PRAG1 – Inactive tyrosine-protein kinase PRAG1, Homo sapiens [Q86YV5] (entries 1 to 157 of 315)

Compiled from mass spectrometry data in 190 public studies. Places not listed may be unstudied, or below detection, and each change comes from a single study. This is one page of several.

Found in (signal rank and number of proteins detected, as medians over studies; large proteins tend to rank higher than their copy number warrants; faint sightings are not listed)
• THP-1 macrophages (Homo sapiens with Vaccinia virus)	rank 1600 of 7200 (1 study)
• LM2 cells	rank 2200 of 7400 (1 study)
• HPAC cells	rank 2100 of 6100 (1 study)
• KBM-7 cells	rank 2300 of 7500 (1 study)
• lentoid bodies	rank 2800 of 8700 (1 study)
• AsPC-1 cells	rank 2300 of 5300 (2 studies, 1300 to 3300)
• THP-1 macrophages	rank 2600 of 6300 (2 studies, 1400 to 3800)
• MDA-MB-468 cells	rank 3400 of 11000 (1 study)
• chronic lymphocytic leukemia cells	rank 1900 of 3400 (2 studies, 1400 to 2500)
• naive T cells	rank 2500 of 5400 (1 study)
• blood	rank 2000 of 3400 (1 study)
• JJN-3 cells	rank 3200 of 8400 (1 study)
• bronchial epithelial cells (Homo sapiens with Severe acute respiratory syndrome coronavirus 2)	rank 2600 of 5400 (1 study)
• LS180 cells	rank 3700 of 11000 (1 study)
• prostate cancer cells	rank 3600 of 9600 (1 study)
• TIG-3 cells	rank 3000 of 6700 (1 study)
• bronchial epithelial cells (Homo sapiens with Severe acute respiratory syndrome-related coronavirus)	rank 2800 of 5400 (1 study)
• bronchial epithelial cells	rank 2800 of 5500 (1 study)
• fibroblasts	rank 3300 of 7300 (1 study)
• fibroblasts (Homo sapiens with Murine respirovirus)	rank 3300 of 7300 (1 study)
• monocyte-derived macrophages	rank 3000 of 5800 (2 studies, 2500 to 3400)
• JeKo-1 cells	rank 2900 of 5500 (1 study)
• iPSC-derived microglia	rank 3300 of 6700 (2 studies, 2700 to 3800)
• HCCLM3 cells	rank 3000 of 5800 (1 study)
• A549-ACE2 cells (Homo sapiens with Severe acute respiratory syndrome-related coronavirus)	rank 2800 of 4800 (1 study)
• A549 cells (Homo sapiens with Influenza A virus)	rank 3700 of 8600 (1 study)
• SW1990 cells	rank 3400 of 7000 (1 study)
• OCI-Ly1 cells	rank 3600 of 7900 (1 study)
• Hs 578T cells	rank 3000 of 5500 (1 study)
• RC-K8 cells	rank 3600 of 7800 (1 study)
• DLD-1 cells	rank 3900 of 8900 (3 studies, 1500 to 6200)
• enteroids	rank 3300 of 6300 (1 study)
• transplanted colon organoids	rank 3400 of 6700 (1 study)
• endothelial colony forming cells	rank 3800 of 8300 (1 study)
• urothelial cells	rank 3600 of 7500 (1 study)
• intestinal epithelial cell monolayers	rank 3100 of 5500 (1 study)
• urothelial cells (Homo sapiens with BK polyomavirus)	rank 3700 of 7500 (1 study)
• mature monocyte-derived dendritic cells (Homo sapiens with human herpesvirus 2)	rank 2600 of 3800 (1 study)
• A375 cells	rank 4100 of 9000 (1 study)
• colon organoids	rank 3700 of 7500 (1 study)
• colon cancer cells	rank 3400 of 6100 (1 study)
• embryonic stem cells	rank 3900 of 8000 (2 studies, 2400 to 5500)
• embryoid bodies	rank 3800 of 7200 (1 study)
• MIA PaCa-2 cells	rank 3700 of 6800 (3 studies, 2800 to 4200)
• A549 cells (Homo sapiens with Influenza B virus)	rank 3300 of 5300 (1 study)
• NCI-H929 cells	rank 4200 of 8500 (1 study)
• HaCaT cells	rank 4100 of 8400 (3 studies, 3700 to 6700)
• memory T cells	rank 3400 of 5500 (1 study)
• low-grade serous ovarian carcinoma cell lines	rank 3400 of 5500 (1 study)
• OCI-AML3 cells	rank 3300 of 5200 (2 studies, 2800 to 3800)
• HaCaT cells (Homo sapiens with Human alphaherpesvirus 1)	rank 3700 of 6600 (1 study)
• trophectoderm-like cells	rank 4300 of 8600 (1 study)
• U937 cells	rank 3900 of 7300 (1 study)
• VL-17A cells	rank 3600 of 6100 (1 study)
• A549 cells	rank 4100 of 7700 (10 studies, middle half 3500 to 4500)
• SW480 cells	rank 4000 of 7400 (6 studies, 3200 to 4500)
• SW620 cells	rank 4000 of 7300 (2 studies, 3400 to 4600)
• dermal lymphatic endothelial cells	rank 3200 of 4600 (1 study)
• organotypic epidermis	rank 3900 of 6700 (1 study)
• SK-MEL-28 cells	rank 4900 of 11000 (1 study)
• A549 cells (Homo sapiens with Severe acute respiratory syndrome coronavirus 2)	rank 3700 of 6000 (2 studies, 2800 to 4600)
• foreskin fibroblasts	rank 4100 of 7200 (1 study)
• iPSC-derived astrocytes	rank 4000 of 6900 (3 studies, 2200 to 4800)
• mesangial cells	rank 4000 of 6800 (1 study)
• A549-ACE2 cells (Homo sapiens with Severe acute respiratory syndrome coronavirus 2)	rank 3600 of 5500 (2 studies, 2900 to 4300)
• CD4+CCR6+ T cells	rank 3400 of 5000 (1 study)
• lung adenocarcinoma cells	rank 4100 of 7100 (2 studies, 2200 to 6000)
• Huh7 cells	rank 4900 of 10000 (2 studies, 4300 to 5600)
• prostate cancer organoids	rank 4100 of 7100 (1 study)
• MDA-MB-231 cells	rank 3900 of 6400 (9 studies, middle half 2000 to 4400)
• Ramos cells	rank 4000 of 6800 (1 study)
• pancreas	rank 3900 of 6200 (1 study)
• KM12C cells	rank 4100 of 6800 (1 study)
• A-498 cells	rank 4300 of 7400 (1 study)
• A549-ACE2 cells	rank 3600 of 5300 (2 studies, 2900 to 4400)
• NCI-H1568 cells	rank 4200 of 7200 (1 study)
• iPSC-derived macrophages	rank 4300 of 7200 (2 studies, 3100 to 5400)
• intestinal organoid monolayers (Homo sapiens with microbial community)	rank 4000 of 6300 (1 study)
• Hep3B2.1-7 cells	rank 4100 of 6600 (1 study)
• HCT116 cells	rank 4600 of 8100 (8 studies, middle half 4000 to 5300)
• MV4-11 cells	rank 4400 of 7400 (3 studies, 3700 to 4800)
• GSC456 glioblastoma stem cells	rank 4300 of 7000 (1 study)
• RS4;11 cells	rank 3900 of 5800 (1 study)
• iPSC-derived myoblasts	rank 3900 of 5700 (1 study)
• LS1034 cells	rank 4600 of 7900 (1 study)
• D283 Med cells	rank 5100 of 9600 (1 study)
• dermal microvascular endothelial cells	rank 4300 of 6700 (2 studies, 4200 to 4400)
• HT-1080 cells	rank 4900 of 8500 (2 studies, 4700 to 5100)
• kidney tubular epithelial cells	rank 5100 of 9200 (1 study)
• induced pluripotent stem cells	rank 4700 of 7900 (6 studies, 3600 to 6500)
• cultured breast cell line	rank 4400 of 6900 (1 study)
• HFF-1 cells	rank 4500 of 7200 (2 studies, 3500 to 5500)
• MFM223 and MDA-MB-231 cells	rank 4500 of 6900 (1 study)
• U2OS cells	rank 5200 of 9300 (2 studies, 4900 to 5500)
• mesenchymal stem cells	rank 4700 of 7500 (1 study)
• renal proximal tubular epithelial cells	rank 4700 of 7500 (1 study)
• SH-SY5Y cells	rank 4800 of 7700 (2 studies, 4600 to 5100)
• microglia	rank 4700 of 7200 (1 study)
• SNU-C5 cells (Homo sapiens with Escherichia coli)	rank 5300 of 9100 (1 study)
• ovarian tumor	rank 4400 of 6400 (1 study)
• KM12SM cells	rank 4500 of 6700 (1 study)
• THP-1 cells	rank 4700 of 7100 (1 study)
• SUM159PT cells	rank 4500 of 6400 (1 study)
• SNU-C5 cells	rank 5000 of 8000 (1 study)
• HFFF-TERT fibroblasts (Homo sapiens with human cytomegalovirus)	rank 4800 of 7300 (1 study)
• SEM cells	rank 5100 of 8100 (1 study)
• MCF10A cells	rank 5200 of 8400 (2 studies, 5000 to 5400)
• renal proximal tubular epithelial cells (Homo sapiens with BK polyomavirus)	rank 5000 of 7500 (1 study)
• liver sinusoidal endothelial cells	rank 4800 of 6800 (1 study)
• liver metastasis	rank 4800 of 7000 (1 study)
• HT-29 cells	rank 5600 of 9400 (2 studies, 5100 to 6100)
• cardiac endothelial cells	rank 5400 of 8400 (1 study)
• iPSC-derived astrocytes (Homo sapiens with JC polyomavirus)	rank 5100 of 7600 (1 study)
• PANC-1 cells	rank 5300 of 8200 (2 studies, 4700 to 5900)
• Jurkat cells	rank 5200 of 7700 (1 study)
• SU.86.86 cells	rank 5300 of 7900 (1 study)
• HepG2 cells	rank 5500 of 8200 (3 studies, 1100 to 5500)
• blood outgrowth endothelial cells	rank 5500 of 8300 (1 study)
• aortic endothelial cells	rank 5800 of 8600 (1 study)
• PSN1 cells	rank 5900 of 8900 (1 study)
• prefrontal cortex	rank 5800 of 8500 (1 study)
• liver endothelial cells	rank 5800 of 8400 (1 study)
• lung endothelial cells	rank 5900 of 8500 (1 study)

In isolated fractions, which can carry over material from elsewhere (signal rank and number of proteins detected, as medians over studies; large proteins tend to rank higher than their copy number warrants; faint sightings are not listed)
• A549 cells, early endosomes (Homo sapiens with Influenza A virus)	rank 1200 of 7400 (1 study)

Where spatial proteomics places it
• nucleus	U2OS cells, CFBE41o- cells
• cytosol	NCI-H2009 cells, NCI-H727 cells

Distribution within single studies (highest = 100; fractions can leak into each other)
• stomach cancer cell lines 100, large intestine cancer cell lines 92, pancreas cancer cell lines 73, upper aerodigestive tract cancer cell lines 58, down to bone cancer cell lines 18
• foreskin fibroblasts 100, embryoid bodies 63, embryonic stem cells 57
• Kasumi-10 cells 100, TMD5 cells 87, COG-LL-355h cells 83, MHH-CALL-2 cells 81, down to PEER cells 20
• HPAC cells 100, AsPC-1 cells 46, SW1990 cells 41, PANC-1 cells 16, down to Panc 10.05 cells 1

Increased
• riboflavin-deficient vs 1 µM riboflavin medium, 144 h [human A375 melanoma cells]: 2× (n=5)
• triple-negative breast tumor vs matched adjacent non-tumor tissue [surgically resected breast tissue from patients with triple-negative breast cancer]: 1.7× (n=9)
• DZNep vs vehicle, SARS-CoV infected [primary normal human bronchial epithelial cells (NHBE) grown in culture]: 1.5× (n=6)
• FBL knockdown vs scrambled control, 48 h [cultured human cells]: 1.7× (n=3)
• FBL knockdown vs scrambled control, 96 h [cultured human cells]: 1.4× (n=3)
• IL-1β vs vehicle control [human HaCaT keratinocyte cell pellets]: 1.7× (n=5)
• hypoxia (1% O2, 1 week) vs normoxia (21% O2) [human HEK293 wild-type cells]: 2× (n=3)
• PNPLA3-I148M vs wild-type PNPLA3, both treated with oleic acid for 16 h [human Hep3B hepatoma cells with endogenous PNPLA3 (HiBiT-tagged)]: 1.3× (n=8)
• day 17 of differentiation vs day 0 [human induced pluripotent stem cells differentiated into keratinocytes in culture]: 2.2× (n=5)
• day 4 of differentiation vs day 0 iPSCs [human Ff-I01 iPSCs differentiated into hepatocyte-like cells in 2D culture]: 2.7× (n=2)
• day 7 of differentiation vs day 0 iPSCs [human Ff-I01 iPSCs differentiated into hepatocyte-like cells in 2D culture]: 1.5× (n=3)
• MDA-MB-231 triple-negative breast cancer cells vs non-tumorigenic MCF-10A cells [human MDA-MB-231 breast cancer cells vs human MCF-10A breast epithelial cells]: 3.8× (n=9)
• radioresistant vs parental (radiosensitive) [human MDA-MB-231 triple-negative breast cancer cells]: 3× (n=3)
• talazoparib (50 nM, 48 h) vs DMSO [human MEL202 uveal melanoma cells with SF3B1 R625G mutation]: 1.4× (n=3)
• day 120 vs day 40 in hSYN1::dTomato+ neurons [hSYN1::dTomato-positive cells FACS-sorted from telencephalic organoids grown from human H9 dual reporter stem cells]: 2.9× (n=3)
• 500 nM decitabine vs untreated [human SKOV3-IP1 ovarian cancer cells]: quantified only in decitabine (n=3)
• hypoxia vs normoxia, both at pH 6.4 [human SW1222 colorectal cancer cells]: 1.7× (n=3)
• acidic pH 6.4 vs pH 7.4, both in hypoxia [human SW1222 colorectal cancer cells]: 2× (n=3)
• prostratin vs untreated [human U937 promonocytic cells]: 1.4× (n=3)
• aging vs control [human WI-38 fibroblast cells]: 1.3×

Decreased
• dexamethasone (1 µM, 48 h) vs untreated [human A549 lung adenocarcinoma cells]: 1.9× (n=4)
• EBV infection (2 days) vs uninfected [primary B cells isolated from human peripheral blood and cultured]: 1.4× (n=3)
• EBV infection (14 days) vs uninfected [primary B cells isolated from human peripheral blood and cultured]: 1.3× (n=3)
• EBV infection (28 days) vs uninfected [primary B cells isolated from human peripheral blood and cultured]: 1.5× (n=3)
• 96 h after BCR stimulation vs before stimulation [primary chronic lymphocytic leukemia B cells from peripheral blood of patients, cultured ex vivo]: 1.5× (n=6)
• cortical organoids (IDMA medium) vs undifferentiated iPSCs [10-week cortical organoids differentiated from human induced pluripotent stem cells vs human induced pluripotent stem cells (UCLiOO017-A-1 line)]: 2.9× (n=3)
• MG132 vs DMSO in complete medium [human HEK293T cells]: 1.9× (n=4)